NCU03717 Translation initiation factor 4E, Neurospora crassa [Q7S7Y2]

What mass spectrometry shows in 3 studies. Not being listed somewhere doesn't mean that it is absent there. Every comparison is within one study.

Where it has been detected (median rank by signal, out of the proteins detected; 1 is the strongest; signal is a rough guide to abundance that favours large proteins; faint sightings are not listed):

- cultured cells | #1300 of 3200 (2 studies, 1200 to 1300)
- mycelium | #1300 of 3600 (1 study)
- conidia | #1900 of 3600 (1 study)